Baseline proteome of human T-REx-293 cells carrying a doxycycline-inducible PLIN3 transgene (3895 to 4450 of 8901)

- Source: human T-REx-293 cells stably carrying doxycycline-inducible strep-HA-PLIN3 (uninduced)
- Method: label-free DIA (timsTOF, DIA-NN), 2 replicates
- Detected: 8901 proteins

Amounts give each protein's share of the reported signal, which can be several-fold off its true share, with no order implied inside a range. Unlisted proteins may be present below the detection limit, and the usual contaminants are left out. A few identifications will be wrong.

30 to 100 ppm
Gene	Name
AACS	Acetoacetyl-CoA synthetase
ABCB1	ATP-dependent translocase ABCB1
ABHD14B	Putative protein-lysine deacylase ABHD14B
ABLIM1	Actin-binding LIM protein 1
ABR	Active breakpoint cluster region-related protein
ABT1	Activator of basal transcription 1
ACAD11	Acyl-CoA dehydrogenase family member 11
ACTR6	Actin-related protein 6
ACYP2	Acylphosphatase-2
ADO	2-aminoethanethiol dioxygenase
AFF4	AF4/FMR2 family member 4
AGAP3	Arf-GAP with GTPase, ANK repeat and PH domain-containing protein 3
AGPAT3	1-acyl-sn-glycerol-3-phosphate acyltransferase gamma
AGPAT5	1-acyl-sn-glycerol-3-phosphate acyltransferase epsilon
AIDA	Axin interactor, dorsalization-associated protein
AKAP9	A-kinase anchor protein 9
AKT1S1	Proline-rich AKT1 substrate 1
ALG10	Dol-P-Glc:Glc(2)Man(9)GlcNAc(2)-PP-Dol alpha-1,2-glucosyltransferase
ALKBH2	DNA oxidative demethylase ALKBH2
AMBRA1	Activating molecule in BECN1-regulated autophagy protein 1
ANAPC2	Anaphase-promoting complex subunit 2
ANK2	Ankyrin-2
ANKRD28	Serine/threonine-protein phosphatase 6 regulatory ankyrin repeat subunit A
ANKS1A	Ankyrin repeat and SAM domain-containing protein 1A
ANXA3	Annexin A3
APAF1	Apoptotic protease-activating factor 1
APC	Adenomatous polyposis coli protein
APH1A	Gamma-secretase subunit APH-1A
APOE	Apolipoprotein E
ARFGAP3	ADP-ribosylation factor GTPase-activating protein 3
ARFIP2	Arfaptin-2
ARID1A	AT-rich interactive domain-containing protein 1A
ARID4B	AT-rich interactive domain-containing protein 4B
ARMC8	Armadillo repeat-containing protein 8
ARMCX3	Armadillo repeat-containing X-linked protein 3
ARPIN	Arpin
ASRGL1	Isoaspartyl peptidase/L-asparaginase
ATF7IP	Activating transcription factor 7-interacting protein 1
ATG16L1	Autophagy-related protein 16-1
ATG9A	Autophagy-related protein 9A
ATP11C	Phospholipid-transporting ATPase IG
ATP2B4	Plasma membrane calcium-transporting ATPase 4
ATP5MJ	ATP synthase F(0) complex subunit j, mitochondrial
AUH	Methylglutaconyl-CoA hydratase, mitochondrial
BAG1	BAG family molecular chaperone regulator 1
BAG4	BAG family molecular chaperone regulator 4
BAIAP2	BAR/IMD domain-containing adapter protein 2
BICD2	Protein bicaudal D homolog 2
BIRC6	Dual E2 ubiquitin-conjugating enzyme/E3 ubiquitin-protein ligase BIRC6
BLOC1S3	Biogenesis of lysosome-related organelles complex 1 subunit 3
BMP2K	BMP-2-inducible protein kinase
BRD1	Bromodomain-containing protein 1
BRI3	Membrane protein BRI3
BUD13	BUD13 homolog
C2orf49	Ashwin
CAP2	Adenylyl cyclase-associated protein 2
CASP2	Caspase-2
CASP6	Caspase-6
CASP7	Caspase-7
CBX8	Chromobox protein homolog 8
CCDC12	Coiled-coil domain-containing protein 12
CCDC9	Coiled-coil domain-containing protein 9
CDC26	Anaphase-promoting complex subunit CDC26
CDC34	Ubiquitin-conjugating enzyme E2 R1
CDC42BPA	Serine/threonine-protein kinase MRCK alpha
CDC6	Cell division control protein 6 homolog
CDC7	Cell division cycle 7-related protein kinase
CDCA3	Cell division cycle-associated protein 3
CDK5RAP1	Mitochondrial tRNA methylthiotransferase CDK5RAP1
CDS2	Phosphatidate cytidylyltransferase 2
CENPB	Major centromere autoantigen B
CENPH	Centromere protein H
CENPI	Centromere protein I
CEP131	Centrosomal protein of 131 kDa
CEP250	Centrosome-associated protein CEP250
CEP55	Centrosomal protein of 55 kDa
CERS6	Ceramide synthase 6
CFAP298	Cilia- and flagella-associated protein 298
CGGBP1	CGG triplet repeat-binding protein 1
CHAC2	Glutathione-specific gamma-glutamylcyclotransferase 2
CHD3	Chromodomain-helicase-DNA-binding protein 3
CHD7	Chromodomain-helicase-DNA-binding protein 7
CHEK1	Serine/threonine-protein kinase Chk1
CHMP5	Charged multivesicular body protein 5
CHMP7	Charged multivesicular body protein 7
CHRAC1	Chromatin accessibility complex protein 1
CHTF18	Chromosome transmission fidelity protein 18 homolog
CHUK	Inhibitor of nuclear factor kappa-B kinase subunit alpha
CIT	Citron Rho-interacting kinase
CLIP1	CAP-Gly domain-containing linker protein 1
CLU	Clusterin
CMSS1	Protein CMSS1
CNN2	Calponin-2
CNNM4	Metal transporter CNNM4
CNOT6L	CCR4-NOT transcription complex subunit 6-like
CNOT8	CCR4-NOT transcription complex subunit 8
COG6	Conserved oligomeric Golgi complex subunit 6
COLEC12	Collectin-12
COMMD10	COMM domain-containing protein 10
COMT	Catechol O-methyltransferase
COQ7	NADPH-dependent 3-demethoxyubiquinone 3-hydroxylase, mitochondrial
COX19	Cytochrome c oxidase assembly protein COX19
CPSF4	Cleavage and polyadenylation specificity factor subunit 4
CST3	Cystatin-C
CSTF2	Cleavage stimulation factor subunit 2
CTH	Cystathionine gamma-lyase
CTTNBP2NL	CTTNBP2 N-terminal-like protein
CTU1	Cytoplasmic tRNA 2-thiolation protein 1
DAXX	Death domain-associated protein 6
DBR1	Lariat debranching enzyme
DCAF11	DDB1- and CUL4-associated factor 11
DCAF8	DDB1- and CUL4-associated factor 8
DCDC2	Doublecortin domain-containing protein 2
DCP2	m7GpppN-mRNA hydrolase
DCUN1D4	DCN1-like protein 4
DDAH2	Putative hydrolase DDAH2
DDB2	DNA damage-binding protein 2
DDX55	ATP-dependent RNA helicase DDX55
DFFB	DNA fragmentation factor subunit beta
DGCR8	Microprocessor complex subunit DGCR8
DHPS	Deoxyhypusine synthase
DHRS7	Dehydrogenase/reductase SDR family member 7
DIAPH3	Protein diaphanous homolog 3
DIP2B	Disco-interacting protein 2 homolog B
DNAJB12	DnaJ homolog subfamily B member 12
DNM1	Dynamin-1
DOHH	Deoxyhypusine hydroxylase
DROSHA	Ribonuclease 3
DSCC1	Sister chromatid cohesion protein DCC1
DUS2	tRNA-dihydrouridine(20) synthase [NAD(P)+]-like
DUSP12	Dual specificity protein phosphatase 12
DZIP1	Cilium assembly protein DZIP1
EIF1AD	Probable RNA-binding protein EIF1AD
ELL	RNA polymerase II elongation factor ELL
ENPP1	Ectonucleotide pyrophosphatase/phosphodiesterase family member 1
EOGT	EGF domain-specific O-linked N-acetylglucosamine transferase
EP400	E1A-binding protein p400
EPHA7	Ephrin type-A receptor 7
EPHB4	Ephrin type-B receptor 4
ERAP1	Endoplasmic reticulum aminopeptidase 1
ERC1	ELKS/Rab6-interacting/CAST family member 1
ERCC6L	DNA excision repair protein ERCC-6-like
ERG28	Ergosterol biosynthetic protein 28 homolog
ERGIC3	Endoplasmic reticulum-Golgi intermediate compartment protein 3
ERI3	ERI1 exoribonuclease 3
EXOC3	Exocyst complex component 3
F13A1	Coagulation factor XIII A chain
FAH	Fumarylacetoacetase
FAM111B	Serine protease FAM111B
FAM114A2	Protein FAM114A2
FAM32A	Protein FAM32A
FAM83D	Protein FAM83D
FAM8A1	Protein FAM8A1
FAR1	Fatty acyl-CoA reductase 1
FARP1	FERM, ARHGEF and pleckstrin domain-containing protein 1
FBXL18	F-box/LRR-repeat protein 18
FBXO17	F-box only protein 17
FBXO42	F-box only protein 42
FCHO2	F-BAR domain only protein 2
FIBP	Acidic fibroblast growth factor intracellular-binding protein
FITM2	Acyl-coenzyme A diphosphatase FITM2
FKBP15	FK506-binding protein 15
FKRP	Ribitol 5-phosphate transferase FKRP
FN3KRP	Ketosamine-3-kinase
FNBP1	Formin-binding protein 1
FNTB	Protein farnesyltransferase subunit beta
FOXK2	Forkhead box protein K2
FPGS	Folylpolyglutamate synthase, mitochondrial
FRK	Tyrosine-protein kinase FRK
FSTL1	Follistatin-related protein 1
FUCA2	Plasma alpha-L-fucosidase
FUNDC1	FUN14 domain-containing protein 1
GABPA	GA-binding protein alpha chain
GATA6	Transcription factor GATA-6
GATB	Glutamyl-tRNA(Gln) amidotransferase subunit B, mitochondrial
GCAT	2-amino-3-ketobutyrate coenzyme A ligase, mitochondrial
GDPD1	Lysophospholipase D GDPD1
GFUS	GDP-L-fucose synthase
GGA1	ADP-ribosylation factor-binding protein GGA1
GGCX	Vitamin K-dependent gamma-carboxylase
GLCE	D-glucuronyl C5-epimerase
GLIPR2	Golgi-associated plant pathogenesis-related protein 1
GLT8D1	Glycosyltransferase 8 domain-containing protein 1
GLTP	Glycolipid transfer protein
GMPR2	GMP reductase 2
GNB4	Guanine nucleotide-binding protein subunit beta-4
GOLGA5	Golgin subfamily A member 5
GPALPP1	GPALPP motifs-containing protein 1
GPATCH1	G patch domain-containing protein 1
GPC4	Glypican-4
GPR180	Integral membrane protein GPR180
GPSM1	G-protein-signaling modulator 1
GSE1	Genetic suppressor element 1
GSN	Gelsolin
GSTZ1	Maleylacetoacetate isomerase
GTPBP3	5-taurinomethyluridine-[tRNA] synthase subunit GTPB3, mitochondrial
GUF1	Translation factor GUF1, mitochondrial
HAUS1	HAUS augmin-like complex subunit 1
HAUS8	HAUS augmin-like complex subunit 8
HCCS	Holocytochrome c-type synthase
HIF1AN	Hypoxia-inducible factor 1-alpha inhibitor
HMG20A	High mobility group protein 20A
HMMR	Hyaluronan mediated motility receptor
HOOK1	Protein Hook homolog 1
HOOK3	Protein Hook homolog 3
HPCAL1	Hippocalcin-like protein 1
HSCB	Iron-sulfur cluster co-chaperone protein HscB
HSPA12A	Heat shock 70 kDa protein 12A
HSPA2	Heat shock-related 70 kDa protein 2
HTATIP2	Protein HTATIP2
ICE1	Little elongation complex subunit 1
IRAK1	Interleukin-1 receptor-associated kinase 1
ISOC2	Isochorismatase domain-containing protein 2
ITFG2	KICSTOR complex protein ITFG2
ITPR2	Inositol 1,4,5-trisphosphate-gated calcium channel ITPR2
JADE1	Protein Jade-1
JAK1	Tyrosine-protein kinase JAK1
KDM2B	Lysine-specific demethylase 2B
KDM4B	Lysine-specific demethylase 4B
KIF1C	Kinesin-like protein KIF1C
KIF3A	Kinesin-like protein KIF3A
KIF7	Kinesin-like protein KIF7
KLHDC4	Kelch domain-containing protein 4
KLHL15	Kelch-like protein 15
KMT2B	Histone-lysine N-methyltransferase 2B
KMT5A	N-lysine methyltransferase KMT5A
L2HGDH	L-2-hydroxyglutarate dehydrogenase, mitochondrial
LACTB	Serine beta-lactamase-like protein LACTB, mitochondrial
LENG1	Leukocyte receptor cluster member 1
LENG8	Leukocyte receptor cluster member 8
LGALS1	Galectin-1
LIMD2	LIM domain-containing protein 2
LPCAT2	Lysophosphatidylcholine acyltransferase 2
LRRC1	Leucine-rich repeat-containing protein 1
LRRC8A	Volume-regulated anion channel subunit LRRC8A
LRRC8C	Volume-regulated anion channel subunit LRRC8C
LSM5	U6 snRNA-associated Sm-like protein LSm5
LSS	Lanosterol synthase
LYPLA2	Acyl-protein thioesterase 2
LYPLAL1	Lysophospholipase-like protein 1
MAN1B1	Endoplasmic reticulum mannosyl-oligosaccharide 1,2-alpha-mannosidase
MAP3K4	Mitogen-activated protein kinase kinase kinase 4
MAPK14	Mitogen-activated protein kinase 14
MAPK8IP3	C-Jun-amino-terminal kinase-interacting protein 3
MARK3	MAP/microtubule affinity-regulating kinase 3
MAST4	Microtubule-associated serine/threonine-protein kinase 4
MAU2	MAU2 chromatid cohesion factor homolog
MBD1	Methyl-CpG-binding domain protein 1
MBLAC2	Acyl-coenzyme A thioesterase MBLAC2
MBOAT2	Membrane-bound glycerophospholipid O-acyltransferase 2
MCL1	Induced myeloid leukemia cell differentiation protein Mcl-1
MCRIP1	Mapk-regulated corepressor-interacting protein 1
MED20	Mediator of RNA polymerase II transcription subunit 20
MED30	Mediator of RNA polymerase II transcription subunit 30
MEGF8	Multiple epidermal growth factor-like domains protein 8
METTL21A	Protein N-lysine methyltransferase METTL21A
METTL3	N(6)-adenosine-methyltransferase catalytic subunit METTL3
METTL9	Protein-L-histidine N-pros-methyltransferase
MFF	Mitochondrial fission factor
MFGE8	Lactadherin
MFSD10	Major facilitator superfamily domain-containing protein 10
MICAL3	[F-actin]-monooxygenase MICAL3
MIER1	Mesoderm induction early response protein 1
MIOS	GATOR2 complex protein MIOS
MLH1	DNA mismatch repair protein Mlh1
MLLT1	Protein ENL
MNAT1	CDK-activating kinase assembly factor MAT1
MOCS3	Adenylyltransferase and sulfurtransferase MOCS3
MPHOSPH8	M-phase phosphoprotein 8
MPRIP	Myosin phosphatase Rho-interacting protein
MRPL51	Large ribosomal subunit protein mL51
MRPS12	Small ribosomal subunit protein uS12m
MRPS18C	Small ribosomal subunit protein bS18m
MT-CYB	Cytochrome b
MT-ND1	NADH-ubiquinone oxidoreductase chain 1
MTARC2	Mitochondrial amidoxime reducing component 2
MTERF4	Transcription termination factor 4, mitochondrial
MTF2	Metal-response element-binding transcription factor 2
MTFR1	Mitochondrial fission regulator 1
MTFR1L	Mitochondrial fission regulator 1-like
MTIF2	Translation initiation factor IF-2, mitochondrial
MTMR6	Phosphatidylinositol-3,5-bisphosphate 3-phosphatase MTMR6
MTMR9	Myotubularin-related protein 9
MTNAP1	Mitochondrial nucleoid-associated protein 1
MTRF1L	Peptide chain release factor 1-like, mitochondrial
MTX3	Metaxin-3
MYCBP2	E3 ubiquitin-protein ligase MYCBP2
MYO1E	Unconventional myosin-Ie
MYO9A	Unconventional myosin-IXa
MZT2B/MZT2A	Mitotic-spindle organizing protein 2B
N4BP3	NEDD4-binding protein 3
NAA20	N-alpha-acetyltransferase 20
NAA30	N-alpha-acetyltransferase 30
NCAPD3	Condensin-2 complex subunit D3
NCAPH2	Condensin-2 complex subunit H2
NCBP2AS2	Protein NCBP2AS2
NCK1	SH2/SH3 adapter protein NCK1
NDE1	Nuclear distribution protein nudE homolog 1
NDUFAF1	Complex I intermediate-associated protein 30, mitochondrial
NDUFAF7	Protein arginine methyltransferase NDUFAF7, mitochondrial
NDUFB1	NADH dehydrogenase [ubiquinone] 1 beta subcomplex subunit 1
NECAP1	Adaptin ear-binding coat-associated protein 1
NEFL	Neurofilament light polypeptide
NEXN	Nexilin
NFU1	NFU1 iron-sulfur cluster scaffold homolog, mitochondrial
NFYA	Nuclear transcription factor Y subunit alpha
NIBAN2	Protein Niban 2
NMT2	Glycylpeptide N-tetradecanoyltransferase 2
NOL12	Nucleolar protein 12
NOL8	Nucleolar protein 8
NOTCH2	Neurogenic locus notch homolog protein 2
NRDE2	Nuclear exosome regulator NRDE2
NRF1	Nuclear respiratory factor 1
NRM	Nurim
NRP1	Neuropilin-1
NSMCE1	Non-structural maintenance of chromosomes element 1 homolog
NSMCE2	E3 SUMO-protein ligase NSE2
NSMCE4A	Non-structural maintenance of chromosomes element 4 homolog A
NSRP1	Nuclear speckle splicing regulatory protein 1
NSUN5P2/NSUN5	Putative methyltransferase NSUN5C
NUBPL	Iron-sulfur cluster transfer protein NUBPL
NUDCD3	NudC domain-containing protein 3
NUDT14	Uridine diphosphate glucose pyrophosphatase NUDT14
NUDT4	Diphosphoinositol polyphosphate phosphohydrolase 2
NUMB	Protein numb homolog
ODR4	Protein odr-4 homolog
OPA3	Optic atrophy 3 protein
OTUD4	OTU domain-containing protein 4
P3H3	Prolyl 3-hydroxylase 3
P4HTM	Transmembrane prolyl 4-hydroxylase
PACSIN1/PACSIN2	Protein kinase C and casein kinase substrate in neurons protein 1
PAK1	Serine/threonine-protein kinase PAK 1
PAPSS2	Bifunctional 3'-phosphoadenosine 5'-phosphosulfate synthase 2
PATL1	Protein PAT1 homolog 1
PCNT	Pericentrin
PCYT2	Ethanolamine-phosphate cytidylyltransferase
PDIA5	Protein disulfide-isomerase A5
PDLIM3	PDZ and LIM domain protein 3
PHKA1	Phosphorylase b kinase regulatory subunit alpha, skeletal muscle isoform
PIGT	GPI-anchor transamidase component PIGT
PIGW	Glucosaminyl-phosphatidylinositol-acyltransferase PIGW
PIK3R4	Phosphoinositide 3-kinase regulatory subunit 4
PINX1	PIN2/TERF1-interacting telomerase inhibitor 1
PKP3	Plakophilin-3
PLCB3	1-phosphatidylinositol 4,5-bisphosphate phosphodiesterase beta-3
PLPP3	Phospholipid phosphatase 3
PLXNB2	Plexin-B2
PML	Protein PML
PMVK	Phosphomevalonate kinase
PNISR	Arginine/serine-rich protein PNISR
PNKD	Probable thioesterase PNKD
POGLUT1	Protein O-glucosyltransferase 1
POGLUT3	Protein O-glucosyltransferase 3
POLB	DNA polymerase beta
POLR1F	DNA-directed RNA polymerase I subunit RPA43
POLR3E	DNA-directed RNA polymerase III subunit RPC5
POM121C/POM121	Nuclear envelope pore membrane protein POM 121C
POMGNT2	Protein O-linked-mannose beta-1,4-N-acetylglucosaminyltransferase 2
POU2F1	POU domain, class 2, transcription factor 1
PPM1A	Protein phosphatase 1A
PPP1R13L	RelA-associated inhibitor
PPP1R9B	Neurabin-2
PPP2R1B	Serine/threonine-protein phosphatase 2A 65 kDa regulatory subunit A beta isoform
PRKAA2	5'-AMP-activated protein kinase catalytic subunit alpha-2
PRKCD	Protein kinase C delta type
PRMT7	Protein arginine N-methyltransferase 7
PRR12	Proline-rich protein 12
PRRC2B	Protein PRRC2B
PSAP	Prosaposin
PTCD1	Pentatricopeptide repeat-containing protein 1, mitochondrial
PTK2	Focal adhesion kinase 1
PTPN23	Tyrosine-protein phosphatase non-receptor type 23
PUS3	tRNA pseudouridine(38/39) synthase
PYCR3	Pyrroline-5-carboxylate reductase 3
QDPR	Dihydropteridine reductase
RAB31	Ras-related protein Rab-31
RAB4B	Ras-related protein Rab-4B
RABEP1	Rab GTPase-binding effector protein 1
RABEPK	Rab9 effector protein with kelch motifs
RAD51C	DNA repair protein RAD51 homolog 3
RAF1	RAF proto-oncogene serine/threonine-protein kinase
RALB	Ras-related protein Ral-B
RAMAC	RNA guanine-N7 methyltransferase activating subunit
RAP1A	Ras-related protein Rap-1A
RAPGEF6	Rap guanine nucleotide exchange factor 6
RARS2	Probable arginine--tRNA ligase, mitochondrial
RBIS	Ribosomal biogenesis factor
RBM15B	Putative RNA-binding protein 15B
RDH10	Retinol dehydrogenase 10
REEP4	Receptor expression-enhancing protein 4
RFTN1	Raftlin
RFX1	MHC class II regulatory factor RFX1
RHOB	Rho-related GTP-binding protein RhoB
RIOX1	Ribosomal oxygenase 1
RMC1	Regulator of MON1-CCZ1 complex
RMND1	Required for meiotic nuclear division protein 1 homolog
RNF114	E3 ubiquitin-protein ligase RNF114
RNF214	RING finger protein 214
ROCK1	Rho-associated protein kinase 1
RPAP2	Putative RNA polymerase II subunit B1 CTD phosphatase RPAP2
RPIA	Ribose-5-phosphate isomerase
RPP38	Ribonuclease P protein subunit p38
RPS6KA1	Ribosomal protein S6 kinase alpha-1
RPTOR	Regulatory-associated protein of mTOR
RPUSD2	Pseudouridylate synthase RPUSD2
RSBN1L	Lysine-specific demethylase RSBN1L
RSF1	Remodeling and spacing factor 1
RTKN	Rhotekin
SASS6	Spindle assembly abnormal protein 6 homolog
SCFD2	Sec1 family domain-containing protein 2
SCLY	Selenocysteine lyase
SCML1	Sex comb on midleg-like protein 1
SDHAF3	Succinate dehydrogenase assembly factor 3, mitochondrial
SDR39U1	Epimerase family protein SDR39U1
SEC11C	Signal peptidase complex catalytic subunit SEC11C
SELENOH	Selenoprotein H
SERINC1	Serine incorporator 1
SESTD1	SEC14 domain and spectrin repeat-containing protein 1
SETD7	Histone-lysine N-methyltransferase SETD7
SETX	Probable helicase senataxin
SGSH	N-sulphoglucosamine sulphohydrolase
SHCBP1	SHC SH2 domain-binding protein 1
SHOC2	Leucine-rich repeat protein SHOC-2
SKA2	Spindle and kinetochore-associated protein 2
SLAIN2	SLAIN motif-containing protein 2
SLC1A3	Excitatory amino acid transporter 1
SLC25A12	Electrogenic aspartate/glutamate antiporter SLC25A12, mitochondrial
SLC25A20	Mitochondrial carnitine/acylcarnitine carrier protein
SLC30A9	Proton-coupled zinc antiporter SLC30A9, mitochondrial
SLC33A1	Acetyl-coenzyme A transporter 1
SLC38A9	Neutral amino acid transporter 9
SLC44A1	Choline transporter-like protein 1
SLC4A2	Anion exchange protein 2
SLC7A6OS	Probable RNA polymerase II nuclear localization protein SLC7A6OS
SMAD3	Mothers against decapentaplegic homolog 3
SMAP2	Stromal membrane-associated protein 2
SMG8	Nonsense-mediated mRNA decay factor SMG8
SMG9	Nonsense-mediated mRNA decay factor SMG9
SMIM12	Small integral membrane protein 12
SMYD5	Protein-lysine N-trimethyltransferase SMYD5
SNIP1	Smad nuclear-interacting protein 1
SORT1	Sortilin
SPAG7	Sperm-associated antigen 7
SPATA33	Spermatogenesis-associated protein 33
SPC25	Kinetochore protein Spc25
SPTY2D1	Protein SPT2 homolog
SRFBP1	Serum response factor-binding protein 1
SRGAP2	SLIT-ROBO Rho GTPase-activating protein 2
STARD3	StAR-related lipid transfer protein 3
STAT5A/STAT5B	Signal transducer and activator of transcription 5A
STAU2	Double-stranded RNA-binding protein Staufen homolog 2
STRN4	Striatin-4
SZRD1	SUZ RNA-binding domain-containing
TACC1	Transforming acidic coiled-coil-containing protein 1
TAF12	Transcription initiation factor TFIID subunit 12
TAOK1	Serine/threonine-protein kinase TAO1
TAOK2	Serine/threonine-protein kinase TAO2
TAPT1	Transmembrane anterior posterior transformation protein 1 homolog
TARBP2	RISC-loading complex subunit TARBP2
TBC1D10A	TBC1 domain family member 10A
TBC1D17	TBC1 domain family member 17
TBC1D24	TBC1 domain family member 24
TBC1D31	TBC1 domain family member 31
TBC1D4	TBC1 domain family member 4
TBC1D9B	TBC1 domain family member 9B
TBCC	Tubulin-specific chaperone C
TBP	TATA-box-binding protein
TDRKH	Tudor and KH domain-containing protein
TDRP	Testis development-related protein
TFB1M	Dimethyladenosine transferase 1, mitochondrial
TGOLN2	Trans-Golgi network integral membrane protein 2
TJAP1	Tight junction-associated protein 1
TM9SF1	Transmembrane 9 superfamily member 1
TMEM167A	Protein kish-A
TMEM50A	Transmembrane protein 50A
TMEM59	Transmembrane protein 59
TMF1	TATA element modulatory factor
TNFRSF10B	Tumor necrosis factor receptor superfamily member 10B
TNIK	TRAF2 and NCK-interacting protein kinase
TNKS1BP1	182 kDa tankyrase-1-binding protein
TOLLIP	Toll-interacting protein
TOM1L1	TOM1-like protein 1
TPRKB	EKC/KEOPS complex subunit TPRKB
TRAF2	TNF receptor-associated factor 2
TRAPPC6B	Trafficking protein particle complex subunit 6B
TRIM24	Transcription intermediary factor 1-alpha
TRIOBP	TRIO and F-actin-binding protein
TRIT1	tRNA dimethylallyltransferase
TRMT5	tRNA (guanine(37)-N(1))-methyltransferase
TRMU	Mitochondrial tRNA-specific 2-thiouridylase 1
TRPT1	tRNA 2'-phosphotransferase 1
TSPAN6	Tetraspanin-6
TTI1	TELO2-interacting protein 1 homolog
TUBGCP3	Gamma-tubulin complex component 3
TUT4	Terminal uridylyltransferase 4
UACA	Uveal autoantigen with coiled-coil domains and ankyrin repeats
UBE2Q1	Ubiquitin-conjugating enzyme E2 Q1
UBE4B	Ubiquitin conjugation factor E4 B
UBIAD1	UbiA prenyltransferase domain-containing protein 1
UBQLN1	Ubiquilin-1
URI1	Unconventional prefoldin RPB5 interactor 1
USP15	Ubiquitin carboxyl-terminal hydrolase 15
USP19	Ubiquitin carboxyl-terminal hydrolase 19
USP47	Ubiquitin carboxyl-terminal hydrolase 47
USP48	Ubiquitin carboxyl-terminal hydrolase 48
USP8	Ubiquitin carboxyl-terminal hydrolase 8
UTP11	Probable U3 small nucleolar RNA-associated protein 11
UXT	Protein UXT
VAMP5	Vesicle-associated membrane protein 5
VARS2	Valine--tRNA ligase, mitochondrial
VCPIP1	Deubiquitinating protein VCPIP1
VIRMA	Protein virilizer homolog
VPS11	Vacuolar protein sorting-associated protein 11 homolog
VPS13A	Intermembrane lipid transfer protein VPS13A
VPS28	Vacuolar protein sorting-associated protein 28 homolog
VPS33B	Vacuolar protein sorting-associated protein 33B
VPS35L	VPS35 endosomal protein-sorting factor-like
VPS50	Syndetin
VPS53	Vacuolar protein sorting-associated protein 53 homolog
WARS2	Tryptophan--tRNA ligase, mitochondrial
WASH6P	WAS protein family homolog 6
WASHC2A/WASHC2C	WASH complex subunit 2A
WASHC4	WASH complex subunit 4
WASHC5	WASH complex subunit 5
WBP4	WW domain-binding protein 4
WDHD1	WD repeat and HMG-box DNA-binding protein 1
WDR4	tRNA (guanine-N(7)-)-methyltransferase non-catalytic subunit WDR4
WDR76	WD repeat-containing protein 76
WLS	Protein wntless homolog
WRAP73	WD repeat-containing protein WRAP73
XIAP	E3 ubiquitin-protein ligase XIAP
XPA	DNA repair protein complementing XP-A cells
XPO6	Exportin-6
XRCC3	DNA repair protein XRCC3
XXYLT1	Xyloside xylosyltransferase 1
YBEY	Endoribonuclease YbeY
YIF1A	Protein YIF1A
YJU2	Splicing factor YJU2
ZC3H4	Zinc finger CCCH domain-containing protein 4
ZCCHC3	Zinc finger CCHC domain-containing protein 3
ZCCHC9	Zinc finger CCHC domain-containing protein 9
ZEB2	Zinc finger E-box-binding homeobox 2
ZMYM3	Zinc finger MYM-type protein 3
ZMYND8	MYND-type zinc finger-containing chromatin reader ZMYND8
ZNF24	Zinc finger protein 24
ZNF280C	Zinc finger protein 280C
ZNF281	Zinc finger protein 281
ZNF346	Zinc finger protein 346
ZNF384	Zinc finger protein 384
ZNF581	Zinc finger protein 581
ZNF592	Zinc finger protein 592
ZNF691	Zinc finger protein 691
ZNF703	Zinc finger protein 703
ZNF768	Zinc finger protein 768
ZNF787	Zinc finger protein 787
ZNF888	Zinc finger protein 888